# Rbmx, RNA-binding motif protein, X chromosome, Mus musculus

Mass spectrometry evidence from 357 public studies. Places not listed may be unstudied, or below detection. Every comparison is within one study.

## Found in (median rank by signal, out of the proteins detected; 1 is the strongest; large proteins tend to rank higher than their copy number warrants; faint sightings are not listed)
- hepatoma cells [rank 160 of 8600 (1 study)]
- astrocytes [rank 190 of 6800 (2 studies, 170 to 220)]
- neural progenitor cells [rank 220 of 6300 (1 study)]
- leukemia stem cells [rank 240 of 6100 (2 studies, 210 to 260)]
- bone marrow inflammatory monocytes [rank 260 of 6700 (1 study)]
- blood basophils [rank 250 of 3700 (1 study)]
- mast cells [rank 340 of 6600 (1 study)]
- intestine [rank 410 of 7600 (3 studies, 330 to 830)]
- intestinal epithelial cells [rank 410 of 7300 (1 study)]
- γδT17 cells [rank 380 of 6100 (1 study)]
- fetal liver HSPCs [rank 310 of 3800 (1 study)]
- rod photoreceptors [rank 170 of 1100 (1 study)]
- pancreatic cancer cells [rank 460 of 7100 (1 study)]
- cone photoreceptors [rank 180 of 1100 (1 study)]
- femur [rank 340 of 3700 (2 studies, 310 to 360)]
- forearm bone [rank 450 of 6400 (1 study)]
- pelvis [rank 440 of 6100 (1 study)]
- pancreatic islets [rank 490 of 7200 (4 studies, 240 to 3600)]
- cerebellum [rank 470 of 6300 (4 studies, 140 to 700)]
- bone marrow [rank 590 of 7600 (2 studies, 520 to 660)]
- kidney glomerulus [rank 640 of 8800 (1 study)]
- skin fibroblasts [rank 510 of 5400 (1 study)]
- nucleus pulposus [rank 490 of 4300 (1 study)]
- synovial fluid cells [rank 420 of 3100 (1 study)]
- small intestine epithelium [rank 520 of 4900 (1 study)]
- fibroblasts [rank 680 of 7900 (1 study)]
- C2C12 cells [rank 670 of 7200 (1 study)]
- MIN6 cells [rank 730 of 8300 (1 study)]
- hematopoietic progenitor cells [rank 660 of 6600 (1 study)]
- brain endothelial cells [rank 460 of 3100 (3 studies, 210 to 630)]
- hippocampal neurons [rank 740 of 8000 (1 study)]
- induced regulatory T cells [rank 530 of 3800 (1 study)]
- Th2 cells [rank 730 of 7200 (2 studies, 330 to 1100)]
- blood myeloid cells [rank 670 of 6000 (1 study)]
- colon (Mus musculus with Citrobacter rodentium) [rank 600 of 4700 (1 study)]
- spleen [rank 710 of 6300 (12 studies, middle half 390 to 1600)]
- thoracic aorta [rank 810 of 7900 (1 study)]
- lung [rank 760 of 6800 (10 studies, middle half 700 to 930)]
- calvaria [rank 630 of 4600 (1 study)]
- microglia [rank 760 of 6300 (7 studies, 54 to 3200)]
- colon [rank 840 of 7500 (5 studies, 460 to 5700)]
- kidney tubules [rank 770 of 6100 (2 studies, 700 to 840)]
- cortical neurons [rank 820 of 5800 (4 studies, 190 to 3900)]
- stomach [rank 980 of 7700 (3 studies, 550 to 1400)]
- large intestine [rank 960 of 7300 (1 study)]
- brain [rank 860 of 5900 (28 studies, middle half 600 to 1500)]
- striatum [rank 890 of 6100 (6 studies, 400 to 2200)]
- adipose tissue [rank 950 of 6500 (1 study)]
- kidney [rank 950 of 6200 (14 studies, middle half 770 to 1200)]
- skin [rank 870 of 5100 (2 studies, 700 to 1000)]
- retina [rank 820 of 4500 (11 studies, middle half 380 to 1200)]
- pancreas [rank 1100 of 7000 (3 studies, 960 to 1800)]
- cortical cultures [rank 420 of 1100 (1 study)]
- seminal vesicle [rank 310 of 560 (1 study)]
- cerebral cortex [rank 1100 of 6300 (11 studies, middle half 690 to 2100)]
- flexor digitorum brevis muscle [rank 570 of 1700 (1 study)]
- gonadal white adipocytes [rank 1200 of 7600 (1 study)]
- hippocampus [rank 1100 of 5800 (15 studies, middle half 900 to 2100)]
- gonadal adipose tissue [rank 1200 of 6400 (1 study)]
- cultured hippocampal neurons [rank 970 of 4400 (1 study)]
- lung endothelial cells [rank 440 of 900 (1 study)]
- olfactory bulb [rank 1100 of 5200 (2 studies, 750 to 1500)]
- heart endothelial cells [rank 450 of 820 (1 study)]
- small intestine [rank 1100 of 5200 (1 study)]
- cortical GFP-negative cells [rank 1000 of 3900 (2 studies, 930 to 1100)]
- pancreatic cancer organoids [rank 1200 of 5100 (1 study)]
- TtT/GF cells [rank 720 of 2000 (1 study)]
- muscle stem cells [rank 1300 of 5900 (2 studies, 160 to 2300)]
- subcutaneous white adipose tissue [rank 1300 of 6100 (3 studies, 1100 to 3900)]
- colonic mucus [rank 650 of 1500 (1 study)]
- forebrain excitatory neurons [rank 1100 of 4700 (1 study)]
- renal proximal tubule cells [rank 760 of 2000 (1 study)]
- cecal submucosal edema [rank 780 of 2100 (1 study)]
- granulosa cells [rank 990 of 3200 (1 study)]
- spleen B cells [rank 1400 of 5900 (2 studies, 180 to 2600)]
- naive CD4+ T cells [rank 1200 of 4200 (2 studies, 1100 to 1300)]
- liver [rank 1300 of 5300 (42 studies, middle half 1100 to 2000)]
- lung tumor [rank 1300 of 5000 (2 studies)]
- extensor digitorum longus muscle [rank 1100 of 3400 (2 studies, 760 to 1400)]
- dentate gyrus granule cell layer [rank 1100 of 3700 (1 study)]
- liver sinusoidal endothelial cells [rank 1500 of 6500 (1 study)]
- aorta [rank 770 of 1700 (2 studies, 680 to 860)]
- tibialis anterior muscle [rank 1000 of 3000 (1 study)]
- testis [rank 1700 of 8400 (5 studies, 1000 to 2200)]
- jejunum [rank 1700 of 7600 (2 studies, 980 to 2400)]
- heart [rank 1300 of 4700 (16 studies, middle half 960 to 1700)]
- neural retina [rank 1600 of 6200 (2 studies, 870 to 2300)]
- bone marrow-derived macrophages [rank 1700 of 6300 (5 studies, 750 to 4300)]
- primary neurons [rank 2100 of 9200 (1 study)]
- T cells [rank 1400 of 4000 (3 studies, 250 to 2300)]
- muscle [rank 1300 of 3500 (2 studies, 750 to 1900)]
- neocortex [rank 1600 of 5100 (1 study)]
- embryonic cerebral cortex [rank 1900 of 6200 (2 studies, 660 to 3100)]
- soleus muscle [rank 1600 of 4600 (4 studies, 700 to 2700)]
- ovary [rank 2000 of 6900 (2 studies, 1200 to 2900)]
- left ventricle [rank 1500 of 3700 (2 studies, 1200 to 1900)]
- somites [rank 2300 of 7500 (1 study)]
- B cells [rank 2000 of 6000 (3 studies, 89 to 3000)]
- cytotoxic T cells [rank 2200 of 6700 (4 studies, 440 to 4200)]
- CD8+ T cells [rank 2200 of 6700 (9 studies, middle half 140 to 2400)]
- hepatocytes [rank 2200 of 7100 (2 studies, 1600 to 2900)]
- skeletal muscle [rank 1600 of 3800 (7 studies, 620 to 4500)]
- anterior presomitic mesoderm [rank 2300 of 7500 (1 study)]
- tail tendon [rank 1300 of 2300 (1 study)]
- hematopoietic stem cells [rank 1900 of 5100 (2 studies, 240 to 3600)]
- glomerulus [rank 2000 of 5300 (2 studies, 570 to 3400)]
- posterior presomitic mesoderm [rank 2400 of 7400 (1 study)]
- RAW264.7 cells [rank 1900 of 4500 (2 studies, 970 to 2900)]
- NIH-3T3 cells [rank 2300 of 6200 (4 studies, 440 to 3700)]
- visceral adipose tissue [rank 2800 of 8700 (1 study)]
- cerebrospinal fluid [rank 1400 of 2200 (1 study)]
- hippocampal CA pyramidal cell layer [rank 1800 of 3800 (1 study)]
- cardiomyocytes [rank 2200 of 5500 (1 study)]
- lens fiber cells [rank 1500 of 2300 (1 study)]
- gastric epithelial cells [rank 2100 of 4400 (1 study)]
- Hepa 1-6 cells [rank 2800 of 7800 (1 study)]
- spinal cord stem cell cultures [rank 2200 of 4900 (1 study)]
- subcutaneous adipose tissue [rank 3100 of 8700 (1 study)]
- cardiac outflow tract [rank 2700 of 6200 (1 study)]
- J774A.1 cells [rank 2600 of 5900 (1 study)]
- embryo head [rank 3000 of 7400 (1 study)]
- natural killer cells [rank 2400 of 4600 (1 study)]
- BMA3.1A7 cells [rank 2600 of 5500 (1 study)]
- brown adipose tissue [rank 2800 of 6000 (4 studies, 1100 to 4200)]
- epididymal white adipose tissue [rank 2500 of 4400 (1 study)]
- cortical thymic epithelial cells [rank 2000 of 2900 (1 study)]
- neural stem cells [rank 2400 of 4000 (3 studies, 1000 to 3200)]
- heart left ventricle [rank 2800 of 5100 (1 study)]
- thalamus [rank 3600 of 8800 (1 study)]
- immortalized bone marrow-derived macrophages [rank 3000 of 5700 (2 studies, 2400 to 3500)]
- embryonic fibroblasts [rank 3200 of 6600 (12 studies, middle half 900 to 3400)]
- CD4+ T cells [rank 3300 of 6600 (8 studies, middle half 810 to 3700)]
- tenocytes [rank 3200 of 6200 (1 study)]
- bone marrow monocytes [rank 2700 of 4100 (1 study)]
- activated CD4+ T cells [rank 2900 of 4600 (2 studies, 2700 to 3100)]
- ileum [rank 3400 of 6100 (1 study)]
- bone marrow pro/pre-B cells [rank 2800 of 4200 (1 study)]
- Hoxb8-derived neutrophils [rank 2700 of 3900 (1 study)]
- Hoxb8 progenitor cells [rank 3000 of 4800 (1 study)]
- primary myoblasts [rank 2800 of 4100 (1 study)]
- distal colon [rank 3400 of 6000 (1 study)]
- cortical cultures (Mus musculus with Human alphaherpesvirus 1) [rank 2900 of 4100 (1 study)]
- IMG microglial cells [rank 4100 of 7700 (2 studies, 3900 to 4200)]
- head [rank 3600 of 5800 (1 study)]
- spinal cord macrophages [rank 4300 of 8400 (1 study)]
- forebrain [rank 4300 of 7600 (1 study)]
- bEnd.3 cells [rank 3700 of 5600 (1 study)]
- diaphragm [rank 4000 of 6100 (1 study)]
- prefrontal cortex [rank 4000 of 6200 (3 studies, 680 to 4100)]
- B16 cells [rank 3800 of 5600 (1 study)]
- proximal colon [rank 4000 of 5900 (1 study)]
- cultured microglia [rank 4700 of 7000 (1 study)]
- spermatogonia [rank 5000 of 7300 (1 study)]
- blood progenitor cells [rank 5400 of 8300 (1 study)]

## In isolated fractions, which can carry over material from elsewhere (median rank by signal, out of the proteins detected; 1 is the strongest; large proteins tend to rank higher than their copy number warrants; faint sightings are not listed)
- forebrain excitatory neurons, nucleus [rank 29 of 2100 (1 study)]
- brain, ribosomes [rank 51 of 340 (1 study)]
- mesothelial cells, membranes [rank 280 of 6000 (1 study)]
- brain, pericentric heterochromatin [rank 230 of 2800 (1 study)]
- hepatic stellate cells, membranes [rank 270 of 3900 (1 study)]
- brain, nucleus [rank 200 of 1600 (2 studies, 33 to 360)]
- C2C12 cells, nucleus [rank 400 of 5800 (1 study)]
- heart left ventricle, soluble fraction [rank 390 of 5500 (1 study)]
- small intestinal epithelial cells, membranes [rank 470 of 6400 (1 study)]
- kidney, nuclear extract [rank 500 of 7200 (1 study)]
- liver, nuclear extract [rank 480 of 6500 (1 study)]
- brain, RNA-bound proteins (XRNAX) [rank 170 of 670 (1 study)]
- bone marrow neutrophils, neutrophil extracellular traps [rank 520 of 4600 (1 study)]
- gonadal white adipocytes, culture medium [rank 670 of 6900 (1 study)]
- brain, synaptoneurosomes [rank 530 of 4300 (1 study)]
- bone marrow neutrophils, neutrophil extracellular traps (Mus musculus with SFTS virus) [rank 610 of 4200 (1 study)]
- pancreas, soluble fraction [rank 600 of 4000 (1 study)]
- liver, pericentric heterochromatin [rank 460 of 2100 (1 study)]
- retina, membranes [rank 650 of 4200 (1 study)]
- liver, nucleus [rank 540 of 2800 (1 study)]
- lung, nuclear extract [rank 890 of 7400 (1 study)]
- retina outer nuclear layer, outer nuclear layer [rank 690 of 3200 (1 study)]
- brown adipose tissue, mitochondria [rank 1000 of 4300 (1 study)]
- small intestinal epithelial cells, cytosol [rank 1200 of 4900 (1 study)]
- brain endothelial cells, extracellular vesicles [rank 1300 of 4900 (1 study)]
- striatum, synaptosomes [rank 2300 of 7800 (1 study)]

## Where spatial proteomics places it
- nucleus, non-chromatin [E14TG2a cells]
- nucleus [liver]

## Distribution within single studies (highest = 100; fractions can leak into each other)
- brain pericentric heterochromatin 100, brain nucleus 54, liver nucleus 33, liver pericentric heterochromatin 32
- microglia 100, cultured microglia 14, BV-2 cells 4
- liver 100, brain 78, bone marrow 76, kidney 64, down to skeletal muscle 30
- fractions of neural stem cells: nucleus 100, whole 11, cytosol 10
- cerebellum 100, olfactory bulb 79, frontal cortex 62, hippocampus 61, down to septum 44
- cone photoreceptors 100, rod photoreceptors 95, retina 15

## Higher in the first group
- DSS colitis day 80 vs healthy — decellularized extracellular matrix of colon from mice — 2.2x (n=5)
- CYLD-deficient vs wild-type, day 4 of reprogramming — mouse embryonic fibroblasts and early iPSC colonies during reprogramming with Yamanaka factors — 1.5x (n=3)
- 72 h vs 0 h — mouse embryonic stem cell-derived gastruloids — 5.4x (n=3)
- 96 h vs 0 h — mouse embryonic stem cell-derived gastruloids — 10x (n=3)
- 120 h vs 0 h — mouse embryonic stem cell-derived gastruloids — 8.2x (n=3)
- 48 h vs 0 h — mouse embryonic stem cell-derived gastruloids — 2.5x (n=3)
- LPS (24 h) vs untreated, in wild type cells — immortalized adult-derived mouse microglial (IMG) cells — 1.6x (n=3)
- wild-type Citrobacter rodentium infection vs uninfected — intestinal epithelial cells isolated from the colon of mice — 1.5x (n=2)
- tirapazamine-resistant subline (kept in 5 µM tirapazamine) vs parental line — mouse MH22a hepatoma cells — 1.3x (n=3)
- Pkp2 conditional knockout vs control — right ventricle of mice — 1.4x (n=5)
- early diplotene vs late pachytene spermatocytes — sorted male germ cells from mouse testis — 2.4x (n=3)
- exercise training vs sedentary — triceps muscle of mice — 2.1x (n=5)

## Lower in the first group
- LPS + IL-4 stimulation vs naive — primary B cells from mouse lymph nodes, activated in culture — 1.6x (n=3)
- TLR9 ligand added vs none, in wild-type B cells stimulated with anti-IgM and anti-CD40 — splenic CD23+ B cells from mice, purified and stimulated in vitro — 1.4x (n=4)
- TLR9 ligand added vs none, in Rock1 knockout B cells stimulated with anti-IgM and anti-CD40 — splenic CD23+ B cells from mice, purified and stimulated in vitro — 1.4x (n=4)
- leukemia with heterozygous mutant IL7R vs control pro/pre-B cells — sorted CD45-intermediate B220-intermediate IgM-negative pro- and pre-B cell precursors from bone marrow of mice — 1.9x (n=3)
- 4 weeks vs 1 week of age — brain of C57BL/6J mice — 1.7x (n=9)
- CD3/CD28 activation for 48 h vs non-stimulated, empty vector — primary CD4+ T cells from mice transduced with an empty vector — 1.7x (n=4)
- 50 nM rapamycin (40 h) vs DMSO in Ctu1 knockout cells — mouse EPP2 pancreatic cancer cells with doxycycline-induced Cas9 — 1.6x (n=5)
- cyclopiazonic acid (36 h) vs untreated — cranial motor neurons induced from mouse embryonic stem cells — 1.9x (n=2)
- treated vs untreated — ileum of mice — 2x (n=8)
- 4 weeks vs 1 week of age — kidney of C57BL/6J mice — 3.1x (n=10)
- Ndufs4 knockout vs non-targeting control — allograft tumors of mouse melanoma cells grown in C57BL/6 mice — 1.4x (n=4)
- postnatal day 5 vs day 2 — oocytes isolated from mouse ovaries — 1.8x (n=6)
- postnatal day 15 vs day 10 — oocytes isolated from mouse ovaries — 1.7x (n=6)
- beta-cell Vps41 knockout vs floxed control — pancreatic islets of female mice — 1.5x (n=3)

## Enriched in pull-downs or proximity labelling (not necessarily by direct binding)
- anti-ASPSCR1 IP vs control IgG IP — nuclear extracts of mouse alveolar soft part sarcoma tumors from a genetic mouse model — 3.4x (n=2)
- SMNDC1 pull-down vs control pull-down — beta-TC3 mouse pancreatic beta cells — quantified only in SMNDC1 IP (n=2)
- UV cross-linked vs non-cross-linked, wild type — RNA-bound peptides from brain cells of 12-week-old wild-type and R6/2 Huntington's disease model mice — 92x (n=5)
- UV cross-linked vs non-cross-linked, R6/2 model — RNA-bound peptides from brain cells of 12-week-old wild-type and R6/2 Huntington's disease model mice — 98x (n=5)
- DBT antibody IP vs IgG IP, wild-type mice — anti-DBT immunoprecipitates from heart lysates of mice — quantified only in DBT IP WT (n=3)
- FLAG-MTFP1 pull-down vs wild type control pull-down — anti-FLAG pull-downs from hearts of adult mice — 2x (n=4)
- CLOCK pull-down vs IgG control, ZT7 — chromatin immunoprecipitates from formaldehyde-crosslinked liver of C57BL/6N mice — 3x (n=4)
- 5'tRF-Glu(CTC) mimic pull-down vs scrambled RNA pull-down — RNA pull-downs from mouse MIN6 insulinoma cells — 5.6x (n=4)
- wild-type SFPQ pull-down vs empty vector — co-immunoprecipitations from mouse N2A cells expressing HA-tagged human SFPQ variants or empty vector — 9.2x (n=4)
- altSFPQ pull-down vs empty vector — co-immunoprecipitations from mouse N2A cells expressing HA-tagged human SFPQ variants or empty vector — 9.3x (n=4)
- NLS-truncated SFPQ pull-down vs empty vector — co-immunoprecipitations from mouse N2A cells expressing HA-tagged human SFPQ variants or empty vector — 7.8x (n=4)
- wild-type SFPQ pull-down vs empty vector, both under oxidative stress — co-immunoprecipitations from mouse N2A cells expressing HA-tagged human SFPQ variants or empty vector — 17x (n=4); this study has 2 more such comparisons

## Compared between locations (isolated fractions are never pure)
- brain capillary fraction vs whole brain lysate — Mus musculus — 1.6x higher (n=4)
- cerebellum vs hippocampus, males — Mus musculus synaptic membranes — 1.5x lower (n=4)
- cerebellum vs frontal cortex — Mus musculus — 1.6x higher (n=8)
- GFP-positive interneurons vs GFP-negative cells, both from sham mice — Mus musculus — 3.6x higher (n=6)
- GFP-positive interneurons vs GFP-negative cells, both sham — Mus musculus — 1.9x higher (n=6)
- dentate gyrus granule cells vs CA pyramidal cells — Mus musculus — 2.3x higher (n=2)
- kidney vs brain — Mus musculus — 1.6x lower (n=2)
- liver vs brain — Mus musculus — 1.6x lower (n=2)
- liver vs brain — Mus musculus — 1.8x lower (n=2)
- lung vs liver, ZT7 — Mus musculus nuclear extract — 1.9x lower (n=3)
- nucleus vs whole cell input — mouse neural stem cells — 8.8x higher (n=4)
- nucleus vs cytosol — mouse neural stem cells — 9.8x higher (n=4)
- outer nuclear layer vs photoreceptor segments, in control mice — Mus musculus — 8.8x higher (n=6)

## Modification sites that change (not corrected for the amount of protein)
- S175 phosphorylation (Q9WV02): high KCl (56 mM, 5 min) vs low KCl (5.6 mM, 5 min) — cultured hippocampal neurons from mouse embryos (DIV21) — 1.6x higher (n=4)
- Y255 phosphotyrosine (Q9WV02): Fgfr2 lacking exon 18 vs full-length Fgfr2 — mouse NMuMG mammary epithelial cells stably expressing the indicated construct — 2.2x lower (n=3)